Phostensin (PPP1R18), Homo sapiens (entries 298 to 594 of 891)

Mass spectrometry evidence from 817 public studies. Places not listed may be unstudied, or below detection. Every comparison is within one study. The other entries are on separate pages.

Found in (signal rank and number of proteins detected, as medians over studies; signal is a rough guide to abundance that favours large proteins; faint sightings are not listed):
- U251 cells — #2100 of 5400 (3 studies, 1300 to 3200)
- breast — #2200 of 5900 (1 study)
- breast tumor — #2000 of 4900 (3 studies, 1200 to 2600)
- RC-K8 cells — #2500 of 7800 (1 study)
- PC-3 cells — #2400 of 7200 (6 studies, 1200 to 4000)
- THP-1 macrophages — #2100 of 5200 (6 studies, 1000 to 2600)
- Ramos cells — #2300 of 6600 (3 studies, 1900 to 2700)
- synovial membrane — #2400 of 7000 (1 study)
- cancer cell lines — #2400 of 6900 (2 studies, 1500 to 3300)
- MRC-5 cells — #1700 of 3500 (1 study)
- CuFi-5 cells — #1700 of 3700 (1 study)
- HaCaT cells (Homo sapiens with Human alphaherpesvirus 1) — #2200 of 5800 (1 study)
- trophectoderm stem cells — #1600 of 3000 (1 study)
- MIA PaCa-2 cells — #2300 of 6100 (8 studies, middle half 2000 to 2600)
- bone marrow leukemic blasts — #1400 of 2200 (1 study)
- H1688 cells — #1400 of 2200 (1 study)
- AsPC-1 cells — #1900 of 4000 (3 studies, 1600 to 2500)
- NCI-H1568 cells — #2500 of 7200 (1 study)
- breast cell lines — #1400 of 2300 (1 study)
- HEL92.1.7 cells — #2300 of 5800 (1 study)
- AML blasts — #2200 of 5800 (2 studies, 2000 to 2500)
- tumor pericytes — #2200 of 5600 (1 study)
- neural stem cells — #2700 of 8400 (2 studies, 2300 to 3200)
- Panc-1 cells — #2400 of 6200 (6 studies, 1500 to 3300)
- ECRF24 cells — #1700 of 3300 (1 study)
- AML cells — #2300 of 6000 (3 studies, 840 to 2800)
- embryonic stem cells — #2800 of 9000 (3 studies, 2400 to 2900)
- MCF10A cells — #2500 of 6800 (6 studies, 1900 to 3100)
- HPAC cells — #2400 of 6100 (1 study)
- NCI-H2030 cells — #2300 of 5600 (2 studies, 2000 to 2500)
- limbal epithelial stem cells — #1900 of 4100 (1 study)
- SET-2 cells — #2300 of 5900 (1 study)
- BT-20 cells — #2700 of 8100 (1 study)
- THP-1 cells (Homo sapiens with Mycobacterium marinum) — #1700 of 3100 (1 study)
- cerebral organoids — #2500 of 6800 (5 studies, 960 to 3700)
- telencephalic organoids — #2300 of 5900 (1 study)
- GSC456 glioblastoma stem cells — #2600 of 7000 (1 study)
- PSN1 cells — #2900 of 8900 (1 study)
- chronic lymphocytic leukemia cells — #1900 of 3600 (2 studies, 1700 to 2000)
- LN-18 cells — #1500 of 2300 (1 study)
- A375 cells — #2400 of 6100 (11 studies, middle half 1800 to 3000)
- medulloblastoma — #2700 of 7700 (2 studies, 2400 to 3100)
- skin mast cells — #1700 of 2900 (1 study)
- HPDE cells — #1600 of 2500 (1 study)
- MM.1S cells — #2400 of 5600 (8 studies, middle half 2100 to 3100)
- QBI-293 cells — #2600 of 7000 (1 study)
- EBC-1 cells — #2200 of 5000 (2 studies, 1500 to 3000)
- SUIT-2 cells — #1600 of 2500 (1 study)
- glioblastoma stem cells — #1600 of 2500 (1 study)
- HaCaT cells — #2200 of 4900 (6 studies, 990 to 2700)
- PL-21 cells — #2400 of 5700 (1 study)
- low-grade serous ovarian carcinoma cell lines — #2400 of 5500 (1 study)
- neuroblastoma cells — #2000 of 3800 (1 study)
- low-density neutrophils — #1800 of 3200 (1 study)
- RD cells — #2800 of 7700 (2 studies, 2400 to 3300)
- MDA-MB-468 cells — #2700 of 6700 (3 studies, 2200 to 2800)
- SH-SY5Y cells — #2800 of 7500 (11 studies, middle half 2500 to 3100)
- MOLM-13 cells — #2800 of 7600 (2 studies, 1800 to 3900)
- Mast97 cells — #3000 of 8700 (1 study)
- colon submucosa/wall — #1800 of 3000 (1 study)
- HPAF-II cells — #2300 of 4900 (1 study)
- neurons — #2500 of 5800 (1 study)
- lung tumor — #2300 of 4700 (5 studies, 2000 to 2400)
- ALL-SIL cells — #1900 of 3300 (1 study)
- BE(2)-C cells — #2800 of 7400 (1 study)
- midbrain organoids — #2600 of 6300 (1 study)
- iPSC-derived dopaminergic neurons — #3100 of 8800 (1 study)
- SK-N-BE(2) cells — #2700 of 6800 (2 studies, 2700 to 2800)
- NCI-H292 cells — #2600 of 6000 (1 study)
- SNU-C5 cells (Homo sapiens with Escherichia coli) — #3200 of 9100 (1 study)
- adipose tissue mast cells — #1800 of 3000 (1 study)
- skin — #2400 of 5000 (4 studies, 1300 to 3700)
- K562 cells — #2800 of 6900 (16 studies, middle half 2400 to 3300)
- iPSC-derived cardiomyocytes — #3100 of 8800 (2 studies, 2900 to 3400)
- fibroblastic foci — #1700 of 2700 (1 study)
- acute myeloid leukemia cells — #2200 of 4300 (1 study)
- SNU-C5 cells — #3000 of 8000 (1 study)
- OV81.2 cells — #2900 of 7200 (1 study)
- brain — #2500 of 5500 (2 studies, 2000 to 3000)
- Caki-1 cells — #2000 of 3400 (1 study)
- neural progenitor cells — #2900 of 7300 (3 studies, 2500 to 3700)
- MAST109 cells — #3200 of 8700 (1 study)
- C-28/I2 cells — #2100 of 3800 (1 study)
- HSC-6 cells — #2000 of 3200 (1 study)
- OCI-Ly1 cells — #3100 of 7900 (1 study)
- double-positive cells — #2600 of 5800 (1 study)
- MV4-11 cells — #2800 of 6300 (6 studies, 1900 to 3900)
- OECM-1 cells — #2800 of 6700 (1 study)
- epidermis — #1800 of 2600 (1 study)
- kidney cortex — #2100 of 3600 (2 studies, 440 to 3700)
- SK-MEL-2 cells — #2800 of 6600 (1 study)
- iPSC-derived midbrain dopaminergic neurons — #2900 of 6800 (2 studies, 2600 to 3100)
- SKOV3-IP1 cells — #2800 of 6300 (1 study)
- H226 cells — #2000 of 3100 (1 study)
- BxPC-3 cells — #1900 of 2900 (2 studies, 1600 to 2200)
- TEX cells — #2900 of 6800 (1 study)
- PNT1A cells — #2600 of 5300 (1 study)
- NB4 cells — #2500 of 4900 (2 studies, 2500 to 2600)
- bronchoalveolar lavage fluid — #2100 of 3300 (2 studies, 1100 to 3100)
- aortic valve — #2200 of 3800 (1 study)
- BeWo b30 cells — #2100 of 3300 (1 study)
- cortical organoids — #2700 of 5400 (2 studies, 1900 to 3500)
- HEK293A cells — #2400 of 4400 (1 study)
- UM-UC-3 cells — #2600 of 5200 (1 study)
- A549 cells (Homo sapiens with Severe acute respiratory syndrome coronavirus 2) — #2800 of 6000 (2 studies, 2700 to 3000)
- OVCAR-3 cells — #3400 of 8700 (2 studies, 2900 to 3900)
- KG-1a cells — #2800 of 6000 (1 study)
- pancreatic neuroendocrine neoplasm — #3100 of 7000 (1 study)
- A2780 cells — #3200 of 7600 (2 studies, 2500 to 3900)
- NBL-S cells — #2300 of 3900 (1 study)
- diffuse intrinsic pontine glioma cells — #2400 of 4100 (1 study)
- HSMM-C3 cells — #2400 of 4100 (1 study)
- SQ20B cells — #2100 of 3200 (1 study)
- SCC61 cells — #2200 of 3300 (1 study)
- proximal tubular epithelial cells — #3000 of 6400 (1 study)
- HCT116 cells — #3100 of 6500 (18 studies, middle half 2600 to 3400)
- SW480 cells — #3200 of 6900 (7 studies, 1900 to 4000)
- Ishikawa cells — #3200 of 6800 (1 study)
- colorectal tumor — #3400 of 8000 (2 studies, 3300 to 3500)
- epidermal keratinocytes — #2200 of 3400 (2 studies, 1800 to 2700)
- LM3 cells — #2800 of 5300 (1 study)
- placenta barrier model — #3200 of 7000 (1 study)
- SiHa cells (Homo sapiens with Human papillomavirus type 16) — #2400 of 3900 (1 study)
- PLB-985 cells — #3000 of 5900 (1 study)
- LOUCY cells — #2300 of 3600 (1 study)
- peripheral blood leukemia cells — #2900 of 5600 (3 studies, 2700 to 3300)
- gastric cancer cell lines — #3400 of 7500 (1 study)
- KCNR cells — #3700 of 8700 (1 study)
- Caki-2 cells — #2300 of 3300 (1 study)
- A549-ACE2 cells (Homo sapiens with Severe acute respiratory syndrome-related coronavirus) — #2700 of 4800 (1 study)
- CCRF-CEM cells — #2400 of 3600 (1 study)
- RERF-LC-KJ cells — #2300 of 3300 (1 study)
- ACHN cells — #2300 of 3400 (1 study)
- iPSC-derived retinal pigment epithelium — #3500 of 7600 (1 study)
- esophagus — #3100 of 5900 (2 studies, 2500 to 3700)
- choroid plexus organoids — #3200 of 6300 (1 study)
- Ewing sarcoma cells — #3500 of 7300 (1 study)
- induced hepatocytes — #3100 of 5900 (1 study)
- HAP1 cells — #3500 of 7200 (7 studies, 2700 to 4500)
- HMy2.C1R cells — #3600 of 7700 (1 study)
- peripheral blood AML blasts — #3100 of 5500 (1 study)
- hESC-derived organoids — #3500 of 7200 (1 study)
- adrenal gland — #3500 of 6900 (2 studies, 3200 to 3700)
- OCI-AML5 cells — #3200 of 5900 (1 study)
- HEK293 cells — #3700 of 7800 (12 studies, middle half 2500 to 5500)
- MCF7 cells — #3600 of 7300 (8 studies, middle half 3400 to 4000)
- cultured cancer cells — #3800 of 8300 (1 study)
- T-ALL cells — #3600 of 7500 (1 study)
- stem cell-derived cerebral organoids — #3100 of 5600 (1 study)
- HL-60 cells — #3200 of 5800 (2 studies, 2400 to 3900)
- liver metastasis — #3500 of 7000 (1 study)
- ES-2 cells — #2900 of 4800 (1 study)
- A375R cells — #3200 of 5600 (1 study)
- pancreatic cancer cells — #3600 of 7000 (2 studies, 3000 to 4100)
- Calu-3 cells (Homo sapiens with Severe acute respiratory syndrome coronavirus 2) — #3600 of 7400 (3 studies, 3500 to 4400)
- nasal mucosa — #2700 of 4000 (1 study)
- A549 cells — #3700 of 7400 (15 studies, middle half 2700 to 4200)
- A549 cells (Homo sapiens with Influenza A virus) — #4000 of 8800 (2 studies, 3600 to 4400)
- ovarian tumor — #3700 of 7300 (3 studies, 2300 to 4100)
- A549 cells (Homo sapiens with Influenza B virus) — #3100 of 5300 (1 study)
- KMS-34 cells — #2900 of 4700 (1 study)
- SW620 cells — #3600 of 6800 (3 studies, 2900 to 3800)
- kidney tubules — #3100 of 5000 (1 study)
- SCaBER cells — #3200 of 5400 (1 study)
- BT-474 cells — #3300 of 5600 (3 studies, 3200 to 4200)
- RPMI-8226 cells — #3500 of 6200 (2 studies, 2300 to 4600)
- 22Rv1 cells — #3100 of 5100 (3 studies, 2500 to 3900)
- T47D cells — #3300 of 5600 (3 studies, 2800 to 3400)
- induced pluripotent stem cells — #3900 of 7800 (11 studies, middle half 3700 to 4400)
- D283 Med cells — #4400 of 9600 (1 study)
- H460 cells — #3100 of 4800 (2 studies, 2000 to 4100)
- HT-29 cells — #4300 of 9100 (3 studies, 3800 to 5000)
- LS180 cells — #4700 of 11000 (1 study)
- LGG275 astrocytoma cells — #3300 of 5300 (1 study)
- OV231 cells — #3800 of 7200 (1 study)
- MEL202 R625G-DEG cells — #4000 of 7900 (1 study)
- articular chondrocytes — #3800 of 7200 (1 study)
- Calu-3 cells — #3900 of 7400 (2 studies, 3500 to 4300)
- OE33 cells — #3400 of 5500 (1 study)
- LP-1 cells — #4100 of 8100 (1 study)
- THP-1 cells — #3600 of 6100 (8 studies, middle half 1700 to 4000)
- vertebra — #3500 of 5700 (1 study)
- SK-BR-3 cells — #3500 of 5700 (2 studies, 3100 to 3800)
- A549-ACE2 cells (Homo sapiens with Severe acute respiratory syndrome coronavirus 2) — #3400 of 5500 (2 studies, 2700 to 4200)
- DLD-1 cells — #4500 of 9300 (2 studies, 3400 to 5700)
- blastocyst — #3600 of 5800 (1 study)
- AMO-1 cells — #3500 of 5300 (1 study)
- HEK293T cells — #4200 of 7400 (6 studies, 3700 to 5500)
- KURAMOCHI cells — #3500 of 5100 (1 study)
- Huh7 cells — #4200 of 7200 (7 studies, 1900 to 4900)
- HepG2 cells — #4500 of 8200 (5 studies, 980 to 5200)
- retinal pigment epithelium — #4200 of 7100 (1 study)
- ML-2 cells — #3800 of 5800 (1 study)
- skin tumor — #4100 of 6500 (1 study)
- A549-hACE2 cells (Homo sapiens with Severe acute respiratory syndrome coronavirus 2) — #4200 of 6700 (1 study)
- skin organoid epidermis — #4300 of 7100 (1 study)
- Caco-2 cells (Homo sapiens with Severe acute respiratory syndrome coronavirus 2) — #4400 of 7400 (1 study)
- A549-hACE2 cells — #4200 of 6700 (1 study)
- SK-N-BE(2) cells (Homo sapiens with Human alphaherpesvirus 3) — #3900 of 5600 (1 study)
- Caco-2 cells — #4400 of 7400 (1 study)
- thoracic aorta — #4300 of 6800 (1 study)
- A549 cells (Homo sapiens with Human adenovirus C serotype 5) — #3900 of 5600 (1 study)
- liver — #4400 of 7000 (3 studies, 2900 to 4900)
- colon organoids — #4400 of 6800 (1 study)
- H441 cells — #4700 of 7700 (2 studies, 4600 to 4800)
- colon goblet cells — #4400 of 6800 (1 study)
- trophectoderm-like cells — #5100 of 8600 (1 study)
- LNCaP AI cells — #4500 of 6700 (1 study)
- iPSC-derived cardiac cells — #4700 of 6800 (1 study)
- cardiac organoids — #4600 of 6600 (1 study)
- exocrine pancreas — #4600 of 6700 (1 study)
- Huh7 cells (Homo sapiens with MERS coronavirus) — #4800 of 6900 (1 study)
- OPM-2 cells — #5300 of 8100 (1 study)
- COR-L24 cells — #5600 of 8500 (1 study)
- prostate cancer cells — #6300 of 9600 (1 study)
- Merkel cell carcinoma xenograft tumor (Homo sapiens with Mus musculus) — #7400 of 11000 (1 study)

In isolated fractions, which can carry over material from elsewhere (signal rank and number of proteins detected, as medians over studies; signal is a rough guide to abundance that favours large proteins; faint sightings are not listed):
- REH cells, nucleus — #77 of 1400 (1 study)
- endothelial cell-pericyte junctions, cell-cell junctions — #79 of 630 (1 study)
- MDS-L cells, nucleus — #240 of 2400 (1 study)
- pancreatic stellate cells, culture medium — #310 of 2100 (1 study)
- IMR-90 cells, insoluble fraction — #690 of 7300 (1 study)
- iPSC-derived cardiac fibroblast matrix, decellularized extracellular matrix — #650 of 5700 (1 study)
- N/TERT keratinocytes, cell surface — #520 of 2800 (1 study)
- glioblastoma cells, mitochondria-associated membranes — #920 of 7500 (1 study)
- engineered vascular tissue, soluble extract — #1100 of 8100 (1 study)
- fibroblasts, mitochondria — #580 of 2300 (1 study)
- MDA-MB-231 cells, membranes — #800 of 4300 (1 study)
- engineered vascular tissue, ECM-enriched extract (guanidine) — #1100 of 7800 (1 study)
- A549 cells, early endosomes (Homo sapiens with Influenza A virus) — #1100 of 7400 (1 study)
- fibroblasts, nucleus (Homo sapiens with Murine respirovirus) — #1100 of 6600 (1 study)
- Jurkat cells, extracellular vesicles — #880 of 4100 (2 studies, 760 to 990)
- cancer-associated fibroblasts, culture medium — #900 of 4100 (1 study)
- fibroblasts, organelles (Homo sapiens with Murine respirovirus) — #1200 of 6700 (1 study)
- BEAS-2B cells, nucleus — #870 of 3600 (1 study)
- fibroblasts, nucleus — #1200 of 6600 (1 study)
- U2OS cells, microtubule-enriched residue — #810 of 2800 (1 study)
- BLaER1 cells, chromatin — #1100 of 4800 (1 study)
- HCT116 cells, membranes — #960 of 3800 (1 study)
- MDA-MB-231 cells, nucleus — #1100 of 4600 (1 study)
- fibroblasts, cytosol — #1300 of 6100 (1 study)
- foreskin fibroblasts, cytoplasm — #1300 of 5900 (1 study)
- fibroblasts, organelles — #1600 of 6700 (1 study)
- fibroblasts, cytosol (Homo sapiens with Murine respirovirus) — #1700 of 5900 (1 study)

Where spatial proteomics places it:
- cytoplasm — MRC-5 cells, fibroblasts

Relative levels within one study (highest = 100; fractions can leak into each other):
- urinary tract cancer cells 100, central nervous system cancer cell lines 92, haematopoietic and lymphoid cancer cell lines 88, upper aerodigestive tract cancer cell lines 86, down to prostate cancer cell lines 20
- hCMEC/D3 cells plasma membrane 100, HBMEC/ciB cells plasma membrane 66, hCMEC/D3 cells crude membranes 60, HBMEC/ciB cells crude membranes 44
- HCC1187 cells 100, BT-549 cells 97, HCC1954 cells 56, HCC70 cells 52, down to LCC2 cells 23
- HCC1143 cells 100, SUM149PT cells 99, MDA-MB-157 cells 96, BT-20 cells 68, down to MCF7 cells 33
- BT-549 cells 100, MDA-MB-231 cells 92, MDA-MB-468 cells 50, HCC1937 cells 48, down to HCC1599 cells 27
- hepatic stellate cells 100, liver sinusoidal endothelial cells 75, Kupffer cells 38
- foreskin fibroblasts 100, embryoid bodies 34, induced pluripotent stem cells 18
- RKO cells 100, induced pluripotent stem cells 23, HT-29 cells 14
- foreskin fibroblasts 100, embryoid bodies 41, embryonic stem cells 35
- foreskin fibroblasts 100, embryoid bodies 25, embryonic stem cells 23
- OCI-AML2 cells 100, SD-1 cells 92, RS4;11 cells 92, OCI-AML3 cells 66, down to HL-60 cells 10
- RPMI-7951 cells 100, G-361 cells 67, SH-4 cells 58, SK-MEL-1 cells 56, down to A375 cells 33
- MHH-CALL-4 cells 100, COG-LL-394h cells 88, TALL-104 cells 87, 380 cells 79, down to TANOUE cells 18
- KYSE-270 cells 100, SU.86.86 cells 70, COR-L24 cells 7, TT cells 4
- HUVEC 100, iPSC-derived endothelial cells 82, induced pluripotent stem cells 11
- SK-N-AS cells 100, CAL-33 cells 75, Jurkat cells 37, HEK293T cells 12
- RPE1 cells 100, U2OS cells 52, HCT116 cells 22, HEK293T cells 7
- SNU-387 cells 100, PH5CH hepatocytes 54, HLF cells 43, HLE cells 41, down to HepG2 cells 5
- A431 cells 100, SK-MEL-147 cells 96, LPS141 cells 81, BLM cells 59, down to MCF7 cells 23
- U266 cells extracellular vesicles 100, MM.1S cells extracellular vesicles 4, H929 cells extracellular vesicles 2
- cancer-associated fibroblasts culture medium 100, lung cancer cell lines culture medium 58, colorectal cancer cell lines culture medium 55, pancreatic cancer cell lines culture medium 54
- SW1990 cells 100, AsPC-1 cells 55, MIA PaCa-2 cells 48, Panc 10.05 cells 42, down to HPAC cells 36
- U2OS cells 100, GAMG cells 58, RKO cells 30, A549 cells 18, down to HEK293 cells 1
- SNU-387 cells 100, PH5CH cells 55, PH5CH-LTm cells 53, HLF cells 43, down to HepG2 cells 5
- NCI-H23 cells culture medium 100, NCI-H1975 cells culture medium 22, NCI-H1437 cells culture medium 11
- GIN31 cells membranes 100, GIN8 cells membranes 69, GIN28 cells membranes 16, astrocytes membranes 9
- pancreatic stellate cells 100, PANC-1 and stellate cell co-culture 27, PANC-1 cells 21
- fractions of neural stem cells: nucleus 100, whole 52, cytosol 40
- K562 cells 100, NOMO-1 cells 88, MOLM-16 cells 34
- BT-549 cells 100, MDA-MB-231 cells 93, MCF10A cells 28

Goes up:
- human A1847 ovarian cancer cells | dBET6-resistant vs parental | 1.6-fold (n=4)
- human A375 melanoma cells | CR-1-31-B (10 nM, 36 h) vs DMSO | 2-fold (n=4)
- BRAF-inhibitor-resistant human A375R melanoma cells selected with PLX4032 | CR-1-31-B (10 nM, 36 h) vs DMSO | 1.7-fold (n=4)
- human A549 cells | NS1 G184R vs NS1 G184 virus (dsRNA-binding mutant, F103/M106 background) | 2-fold (n=6)
- human A549-ACE2 cells | DZNep vs vehicle, SARS-CoV infected | 1.5-fold (n=4)
- human A549-ACE2 cells | SARS-CoV-2 infection (24 h) vs uninfected | 1.3-fold (n=2)
- human A673 Ewing sarcoma cells with doxycycline-inducible EWSR1-FLI1 shRNA | doxycycline-induced EWSR1-FLI1 knockdown vs untreated | 2.1-fold (n=3)
- human acute myeloid leukaemia cells | TGS1 knockdown vs control shRNA | 1.7-fold (n=3)
- human BT-549 breast cancer cells vs human MCF-10A breast epithelial cells | BT-549 triple-negative breast cancer cells vs non-tumorigenic MCF-10A cells | 3.6-fold (n=9)
- engineered cardiac microtissues from human embryonic stem cell-derived cardiomyocytes and fibroblasts | hESC-macrophage engraftment vs no macrophages, day 3 | 2.6-fold (n=7)
- colorectal carcinoma tissue vs colorectal adenoma tissue | colorectal cancer vs adenoma | 2.3-fold (n=30)
- 10-week cortical organoids differentiated from human induced pluripotent stem cells vs human induced pluripotent stem cells (UCLiOO017-A-1 line) | cortical organoids (IDMA medium) vs undifferentiated iPSCs | 2-fold (n=3)
- human EW-3 Ewing sarcoma cells with doxycycline-inducible EWSR1-ERG shRNA | doxycycline-induced EWSR1-ERG knockdown vs untreated | 1.8-fold (n=3)
- human GSC456 glioblastoma stem cells | YRDC knockdown vs control knockdown, both in high threonine medium | 1.9-fold (n=4)
- human HCC827 lung adenocarcinoma cells | gefitinib-resistant HCC827/GR vs parental HCC827 | 1.6-fold (n=3)
- human HEK293 Flp-In T-REx cells with tetracycline-induced KRAS-APEX2 fusion | KRAS G12D vs wild-type KRAS expression | 1.8-fold (n=3)
- human HEK293 Flp-In T-REx cells with tetracycline-induced KRAS-APEX2 fusion | KRAS G13D vs wild-type KRAS expression | 2.2-fold (n=3)
- mitochondria isolated from human HEK293 cells | GTPBP8 knockout vs wild type | 2-fold (n=3)
- human HEK293 cells | COX6B1 knockout vs wild type | 3.5-fold (n=3)
- human HEK293 cells | ATP5F1B knockout vs wild type | 5.8-fold (n=3)
- human HEK293 cells | SDHA knockout vs control | 2.7-fold (n=3)
- human HEK293T cells | chronic heat stress 39 °C for 4 days vs 37 °C, wild type | 1.8-fold (n=3)
- human HEK293T cells | chronic heat stress 39 °C for 4 days vs 37 °C, Hsp90α knockout | 1.5-fold (n=3)